SETD7 (Histone-lysine N-methyltransferase SETD7) in Homo sapiens (entries 1 to 254 of 508)

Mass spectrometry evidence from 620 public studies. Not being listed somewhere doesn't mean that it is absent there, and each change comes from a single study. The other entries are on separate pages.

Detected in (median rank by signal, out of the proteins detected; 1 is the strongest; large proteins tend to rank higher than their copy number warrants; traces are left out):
* Hs 578T cells: no. 830 of 5500 (1 study)
* anterior lens capsule: no. 920 of 5500 (1 study)
* articular chondrocytes: no. 1200 of 7200 (1 study)
* colon cancer cells: no. 1200 of 6100 (1 study)
* bone marrow plasma cells: no. 850 of 2800 (1 study)
* carotid atherosclerotic plaque: no. 1100 of 4400 (1 study)
* SK-BR-3 cells: no. 1400 of 4500 (2 studies, 930 to 1800)
* thoracic aorta: no. 1700 of 6800 (1 study)
* skin organoid epidermis: no. 1700 of 7100 (1 study)
* KMS-34 cells: no. 1400 of 4700 (1 study)
* skeletal muscle: no. 1200 of 3000 (9 studies, middle half 1000 to 1500)
* AMO-1 cells: no. 1600 of 5300 (1 study)
* aortic smooth muscle cells: no. 1600 of 5300 (1 study)
* dental pulp stem cells: no. 1500 of 4400 (1 study)
* synovial fibroblasts: no. 1400 of 4100 (2 studies, 1200 to 1700)
* cartilage chondrocytes: no. 1300 of 3100 (1 study)
* U937 cells: no. 1600 of 5100 (2 studies, 140 to 3100)
* cardiac fibroblasts: no. 1400 of 3900 (1 study)
* meibomian gland carcinoma cells: no. 1500 of 3800 (1 study)
* AC16 cells (Homo sapiens with Severe acute respiratory syndrome coronavirus 2): no. 1600 of 4400 (1 study)
* MCF7 and T47D cells: no. 2100 of 7400 (1 study)
* LGG275 astrocytoma cells: no. 1800 of 5300 (1 study)
* LS174T cells: no. 1900 of 6000 (1 study)
* skeletal muscle myotubes: no. 1500 of 3400 (2 studies, 1400 to 1600)
* skeletal muscle fibers: no. 1200 of 2400 (3 studies, 760 to 1400)
* LNCaP cells: no. 2000 of 6100 (6 studies, 1700 to 2200)
* RPMI-8226 cells: no. 2000 of 6200 (2 studies, 1800 to 2200)
* hTERT RPE-1 cells: no. 2200 of 7100 (3 studies, 1600 to 2400)
* cerebral cortex: no. 1900 of 5600 (3 studies, 1400 to 3500)
* dermal fibroblasts: no. 1900 of 5700 (9 studies, middle half 1800 to 2500)
* EGI-1 cells: no. 2000 of 5800 (1 study)
* dermal microvascular endothelial cells: no. 2100 of 6700 (2 studies, 1400 to 2900)
* MCF10A cells: no. 2200 of 7200 (5 studies, 1700 to 3700)
* subcutaneous adipose tissue: no. 1700 of 3900 (3 studies, 1100 to 2400)
* motor cortex: no. 1500 of 3000 (1 study)
* prostate tumor orthograft (Homo sapiens with Mus musculus): no. 1500 of 3000 (1 study)
* mammary epithelial and breast cancer cell lines: no. 1800 of 4300 (1 study)
* myocardium: no. 2100 of 6000 (1 study)
* BT-474 cells: no. 2100 of 6100 (3 studies, 1100 to 2900)
* glioblastoma cells: no. 2300 of 7200 (3 studies, 2100 to 2900)
* skin fibroblasts: no. 1800 of 4400 (7 studies, 960 to 2200)
* choroid plexus organoids: no. 2200 of 6300 (1 study)
* cholangiocytes: no. 2400 of 7500 (1 study)
* melanoma cells: no. 2400 of 7400 (1 study)
* BJ-5ta cells: no. 2200 of 6400 (1 study)
* visceral adipose tissue: no. 1400 of 2500 (1 study)
* SK-MEL-147 cells: no. 2500 of 8000 (1 study)
* bone marrow stromal cells: no. 1500 of 2800 (2 studies, 730 to 2300)
* fibroblasts: no. 1900 of 4700 (3 studies, 1800 to 3800)
* bronchial epithelial cells (Homo sapiens with Severe acute respiratory syndrome-related coronavirus): no. 2100 of 5400 (1 study)
* myotubes: no. 1400 of 2300 (2 studies, 1300 to 1400)
* NB1 cells: no. 2600 of 8300 (2 studies, 2300 to 2900)
* aortic valve: no. 1800 of 3800 (1 study)
* IMR-90 cells: no. 2500 of 7500 (1 study)
* H441 cells: no. 2600 of 7700 (2 studies, 2200 to 2900)
* infrarenal aorta: no. 1400 of 2300 (1 study)
* HCC1937 cells: no. 1900 of 4100 (1 study)
* KM12SM cells: no. 2400 of 6700 (1 study)
* A-498 cells: no. 2100 of 5300 (2 studies, 1900 to 2400)
* NCI-H292 cells: no. 2300 of 6000 (1 study)
* femoral artery: no. 1800 of 3600 (1 study)
* brown adipocytes: no. 1600 of 3100 (1 study)
* Panc 10.05 cells: no. 2200 of 5500 (1 study)
* PANC-1 and stellate cell co-culture: no. 1400 of 2200 (1 study)
* synovial membrane: no. 2500 of 7000 (1 study)
* cerebellum: no. 1800 of 3700 (3 studies, 1800 to 2200)
* Hep3B2.1-7 cells: no. 2400 of 6600 (1 study)
* iPSC-derived endothelial cells: no. 2500 of 6700 (1 study)
* DLD-1 cells: no. 2700 of 7800 (4 studies, 2200 to 3000)
* lung: no. 2800 of 8800 (3 studies, 2400 to 3000)
* bronchial epithelial cells (Homo sapiens with Severe acute respiratory syndrome coronavirus 2): no. 2200 of 5400 (1 study)
* mitral valve: no. 1600 of 3000 (1 study)
* Ramos cells: no. 2300 of 5500 (2 studies, 1200 to 3300)
* cancer-associated fibroblasts: no. 2500 of 6700 (2 studies, 1600 to 3400)
* brainstem: no. 1900 of 4000 (1 study)
* RKO cells: no. 2600 of 7000 (5 studies, 1400 to 3500)
* luminal progenitor cells: no. 2300 of 5800 (1 study)
* iPSC-derived myoblasts: no. 2300 of 5700 (1 study)
* U-87 MG cells: no. 2700 of 7900 (2 studies, 2300 to 3200)
* T47D cells: no. 2000 of 4300 (6 studies, 1500 to 3900)
* OPM-2 cells: no. 2800 of 8100 (1 study)
* soleus muscle: no. 2100 of 4700 (2 studies, 1200 to 3000)
* MRC-5 cells: no. 2100 of 4700 (2 studies, 1700 to 2600)
* MDA-MB-231 cells: no. 2400 of 5700 (22 studies, middle half 1900 to 3100)
* medulla oblongata: no. 1700 of 2900 (1 study)
* prostate cancer organoids: no. 2700 of 7100 (1 study)
* CHME3 cells: no. 1900 of 3800 (1 study)
* PSN1 cells: no. 3000 of 8900 (1 study)
* bone marrow stromal stem cells: no. 1900 of 3700 (1 study)
* bronchial epithelial cells: no. 2400 of 5500 (1 study)
* BeWo b30 cells: no. 1800 of 3300 (1 study)
* bone marrow mesenchymal stromal cells: no. 2200 of 4800 (2 studies, 2000 to 2400)
* A549 cells (Homo sapiens with Simian adenovirus Y25 with Severe acute respiratory syndrome coronavirus 2): no. 2600 of 6400 (1 study)
* MRC-5 cells (Homo sapiens with Simian adenovirus Y25 with Severe acute respiratory syndrome coronavirus 2): no. 2500 of 5900 (1 study)
* gingival fibroblasts (Homo sapiens with Human alphaherpesvirus 1): no. 2300 of 5200 (1 study)
* white matter: no. 1900 of 3600 (1 study)
* KCNR cells: no. 3000 of 8700 (1 study)
* LS180 cells: no. 3400 of 11000 (1 study)
* HCT116 cells: no. 2500 of 6100 (22 studies, middle half 2300 to 3000)
* HT-29 cells: no. 3000 of 8300 (4 studies, 2000 to 3800)
* left ventricle: no. 2400 of 5600 (4 studies, 2300 to 2600)
* A549-ACE2 cells (Homo sapiens with Severe acute respiratory syndrome coronavirus 2): no. 2500 of 5700 (3 studies, 2400 to 2800)
* RD cells: no. 2900 of 7700 (2 studies, 2700 to 3100)
* MCF-7 cells: no. 2500 of 5600 (24 studies, middle half 2000 to 3000)
* mesangial cells: no. 2700 of 6800 (1 study)
* MAST109 cells: no. 3100 of 8700 (1 study)
* U251 cells: no. 2700 of 6600 (2 studies, 1600 to 3800)
* coronary artery smooth muscle cells: no. 2000 of 3600 (2 studies)
* dorsolateral prefrontal cortex: no. 1800 of 2800 (1 study)
* myoblasts (Homo sapiens with Zika virus): no. 1900 of 3300 (1 study)
* left atrium: no. 2400 of 5300 (1 study)
* H4 cells: no. 2400 of 5100 (1 study)
* breast: no. 2900 of 7300 (1 study)
* LX-2 cells: no. 2900 of 7300 (2 studies, 2200 to 3500)
* HEK293 cells: no. 2800 of 7100 (30 studies, middle half 2700 to 3500)
* MM.1S cells: no. 2600 of 6100 (6 studies, 1600 to 5000)
* LP-1 cells: no. 3000 of 8100 (1 study)
* prostate cancer cells: no. 3100 of 8400 (2 studies, 1800 to 4400)
* HEK293 Flp-In cells: no. 3100 of 8400 (1 study)
* A549 cells (Homo sapiens with Severe acute respiratory syndrome coronavirus 2): no. 2600 of 6000 (2 studies, 1700 to 3500)
* A549-ACE2 cells: no. 2600 of 5700 (3 studies, 2400 to 2700)
* SW480 cells: no. 2800 of 6700 (6 studies, 1400 to 3800)
* Mast97 cells: no. 3200 of 8700 (1 study)
* pancreatic cancer cells: no. 2900 of 7000 (2 studies, 1900 to 3800)
* myoblasts: no. 2000 of 3400 (1 study)
* osteoblasts: no. 2900 of 7100 (1 study)
* bone marrow mesenchymal stem cells: no. 2600 of 5500 (2 studies, 2400 to 2700)
* aortic endothelial cells: no. 3200 of 8600 (1 study)
* 22Rv1 cells: no. 2600 of 5600 (6 studies, 1900 to 3400)
* BLM cells: no. 3100 of 7700 (1 study)
* primary hepatocytes: no. 2600 of 5400 (2 studies, 2300 to 2800)
* Huh7 cells: no. 3000 of 7400 (9 studies, middle half 1800 to 3600)
* A673 cells: no. 2800 of 6300 (1 study)
* HCT-15 cells: no. 2700 of 5900 (2 studies, 2100 to 3300)
* MD55A3 cells: no. 3100 of 7700 (1 study)
* bone marrow mesenchymal progenitor cells: no. 2100 of 3500 (1 study)
* brain: no. 2400 of 4700 (5 studies, 1300 to 3400)
* 1BR3-hTERT cells: no. 3000 of 7400 (1 study)
* HGEK-16 gingival keratinocytes (Homo sapiens with Aggregatibacter actinomycetemcomitans): no. 2000 of 3300 (1 study)
* dermal lymphatic endothelial cells: no. 2400 of 4600 (1 study)
* metastatic pancreatic ductal adenocarcinoma tumor: no. 3000 of 7000 (1 study)
* SK-N-SH cells (Homo sapiens with Severe acute respiratory syndrome coronavirus 2): no. 2400 of 4600 (1 study)
* cancer cell lines: no. 2900 of 6600 (1 study)
* U1 cells (Homo sapiens with Human immunodeficiency virus 1): no. 2900 of 6400 (1 study)
* valve interstitial cells: no. 3100 of 7600 (1 study)
* substantia nigra: no. 2600 of 5000 (2 studies, 2000 to 3100)
* muscle-tendon tissue: no. 2000 of 3000 (1 study)
* SUM159PT cells: no. 2800 of 6000 (4 studies, 1600 to 3400)
* A431 cells: no. 2800 of 6200 (2 studies, 2300 to 3400)
* lung endothelial cells: no. 3400 of 8500 (1 study)
* heart: no. 2000 of 3100 (2 studies, 1200 to 2800)
* EA.hy926 cells: no. 3200 of 7900 (2 studies, 2800 to 3700)
* SK-N-BE(2)-C cells: no. 2500 of 4700 (1 study)
* 293T cells (Homo sapiens with Severe acute respiratory syndrome coronavirus 2): no. 3200 of 7600 (1 study)
* SEM cells: no. 3300 of 8100 (1 study)
* lymphoma cell lines: no. 3500 of 9100 (1 study)
* LPS141 cells: no. 3000 of 6600 (1 study)
* DKFZ-BT66 cells: no. 2800 of 5700 (1 study)
* hepatocyte-like cells: no. 2100 of 3300 (1 study)
* Purkinje cells: no. 2200 of 3400 (1 study)
* 293T cells: no. 3200 of 7600 (1 study)
* granulosa cells: no. 2800 of 5700 (1 study)
* cardiac endothelial cells: no. 3400 of 8400 (1 study)
* MFM223 and MDA-MB-231 cells: no. 3100 of 6900 (1 study)
* HGEK-16 gingival keratinocytes (Homo sapiens with Aggregatibacter aphrophilus): no. 2100 of 3300 (1 study)
* RPE1 cells: no. 2700 of 5100 (2 studies, 2500 to 2900)
* liver endothelial cells: no. 3400 of 8400 (1 study)
* low-grade serous ovarian cancer cells: no. 2200 of 3400 (1 study)
* SCaBER cells: no. 2800 of 5400 (1 study)
* BE(2)-C cells: no. 2800 of 5400 (2 studies, 1800 to 3700)
* medulloblastoma tumor: no. 3400 of 8300 (1 study)
* MOLM-13 cells: no. 3300 of 7600 (2 studies, 2700 to 3900)
* cortical organoids: no. 2900 of 6100 (1 study)
* T24 cells: no. 3300 of 7700 (2 studies, 2900 to 3800)
* blood outgrowth endothelial cells: no. 3500 of 8300 (1 study)
* right atrium: no. 2700 of 5200 (2 studies, 2400 to 3000)
* cervical squamous cell carcinoma cells: no. 3000 of 6300 (1 study)
* kidney endothelial cells: no. 3500 of 8500 (1 study)
* iPSC-derived retinal pigment epithelium: no. 3300 of 7600 (1 study)
* N/TERT keratinocytes: no. 2600 of 4700 (1 study)
* Caco-2 cells (Homo sapiens with Severe acute respiratory syndrome coronavirus 2): no. 2700 of 4900 (1 study)
* HFF-1 cells (Homo sapiens with Monkeypox virus): no. 2100 of 3000 (1 study)
* EBC-1 cells: no. 2700 of 5000 (2 studies, 1500 to 3900)
* HFFF-TERT fibroblasts (Homo sapiens with human cytomegalovirus): no. 2900 of 5800 (1 study)
* cerebral organoids: no. 3200 of 6800 (2 studies, 2500 to 3800)
* NALM-6 cells: no. 3500 of 8100 (1 study)
* liver spheroids: no. 3000 of 5900 (1 study)
* iPSC-derived astrocytes: no. 3200 of 6900 (2 studies, 2600 to 3800)
* A549-hACE2 cells (Homo sapiens with Severe acute respiratory syndrome coronavirus 2): no. 3200 of 6700 (1 study)
* A549-ACE2 cells (Homo sapiens with Severe acute respiratory syndrome-related coronavirus): no. 2900 of 5700 (1 study)
* HUVEC: no. 3300 of 7500 (4 studies, 2500 to 4100)
* A549 cells: no. 3100 of 6500 (21 studies, middle half 2400 to 3300)
* HPNE cells: no. 2700 of 4900 (1 study)
* MDA-MB-415 cells: no. 2500 of 4000 (1 study)
* midbrain organoids: no. 3100 of 6300 (1 study)
* ALL-SIL cells: no. 2200 of 3300 (1 study)
* TT cells: no. 3500 of 8100 (1 study)
* iPSC-derived macrophages: no. 3300 of 7200 (2 studies, 2800 to 3800)
* PANC-1 cells: no. 3300 of 7200 (4 studies, 2400 to 5900)
* UM-UC-3 cells: no. 2800 of 5200 (1 study)
* AC16 cells: no. 3200 of 6500 (2 studies, 2800 to 3500)
* THP-1 cells: no. 3100 of 6200 (2 studies, 2700 to 3500)
* foreskin fibroblasts: no. 3300 of 7200 (1 study)
* OE33 cells: no. 2700 of 4600 (2 studies, 1900 to 3400)
* giant cell tumor of bone cells: no. 3300 of 7000 (1 study)
* neurons: no. 3000 of 5800 (1 study)
* HGEK-16 gingival keratinocytes (Homo sapiens with Aggregatibacter aphrophilus with Aggregatibacter actinomycetemcomitans): no. 2300 of 3300 (1 study)
* Capan-2 cells: no. 2800 of 4900 (1 study)
* double-positive cells: no. 3000 of 5800 (1 study)
* liver: no. 2800 of 5100 (8 studies, middle half 2500 to 3000)
* HEK293T cells: no. 3200 of 6300 (27 studies, middle half 2200 to 3700)
* HBEC3-KT cells: no. 2700 of 4600 (1 study)
* A549-hACE2 cells: no. 3300 of 6700 (1 study)
* umbilical vein endothelial cells: no. 3100 of 5900 (3 studies, 2300 to 3100)
* RERF-LC-KJ cells: no. 2300 of 3300 (1 study)
* HFF-1 cells: no. 3100 of 6000 (2 studies, 2100 to 4200)
* medulloblastoma: no. 3500 of 7700 (2 studies, 3400 to 3700)
* NCI-H1568 cells: no. 3400 of 7200 (1 study)
* olfactory bulb: no. 2300 of 3300 (1 study)
* pericytes (Homo sapiens with Severe acute respiratory syndrome coronavirus 2): no. 3200 of 6500 (1 study)
* HPAC cells: no. 3200 of 6100 (1 study)
* brain endothelial cells: no. 3700 of 8500 (1 study)
* lung tumor: no. 3300 of 6800 (2 studies, 2600 to 4000)
* osteosarcoma cells: no. 3400 of 7100 (1 study)
* PC-3 cells: no. 3400 of 7200 (6 studies, 2500 to 4200)
* BT-549 cells: no. 3400 of 7000 (3 studies, 2200 to 4900)
* U2OS cells: no. 3500 of 7600 (7 studies, 2600 to 5000)
* adrenal gland: no. 3400 of 6900 (2 studies, 2500 to 4300)
* SNU-387 cells: no. 3200 of 6300 (2 studies, 2800 to 3600)
* HFFF-TERT fibroblasts (Homo sapiens with Vaccinia virus): no. 3400 of 6900 (2 studies, 3000 to 3800)
* pericytes (Homo sapiens with Human immunodeficiency virus 1 with Severe acute respiratory syndrome coronavirus 2): no. 3300 of 6500 (1 study)
* gastric cancer cell lines: no. 3500 of 7500 (1 study)
* SNU-423 cells: no. 3300 of 6600 (1 study)
* pleura: no. 3100 of 5500 (1 study)
* parietal cortex: no. 2500 of 3700 (1 study)
* HFFF-TERT fibroblasts: no. 3400 of 6900 (2 studies, 2900 to 3900)
* right atrial appendage: no. 2600 of 3900 (1 study)
* HK-2 cells (Homo sapiens with Severe acute respiratory syndrome coronavirus 2): no. 2700 of 4300 (1 study)
* Huh7 cells (Homo sapiens with Severe acute respiratory syndrome coronavirus 2): no. 3600 of 7600 (1 study)
* KGN cells: no. 2700 of 4100 (1 study)
* SU.86.86 cells: no. 3700 of 7900 (1 study)
* HT-1080 cells: no. 3800 of 8500 (2 studies, 3600 to 4100)
* pancreatic tumor: no. 3800 of 8200 (2 studies, 3000 to 4500)
* ARPE-19 cells: no. 3400 of 6600 (2 studies, 2700 to 4100)
* HFFF-TERT fibroblasts (Homo sapiens with Human betaherpesvirus 5): no. 3700 of 7800 (1 study)
* diffuse intrinsic pontine glioma cells: no. 2600 of 3800 (1 study)
* NCI-H1975 cells: no. 3700 of 7900 (1 study)
* PL-21 cells: no. 3200 of 5700 (1 study)
* high-grade glioma: no. 2900 of 4600 (1 study)
* colorectal tumor: no. 4200 of 10000 (1 study)
* Flp-In 293 cells: no. 3700 of 7700 (1 study)
* A549 cells (Homo sapiens with Influenza B virus): no. 3100 of 5300 (1 study)
* induced neurons: no. 3500 of 6700 (2 studies, 1900 to 5100)
* iPSC-derived astrocytes (Homo sapiens with JC polyomavirus): no. 3700 of 7600 (1 study)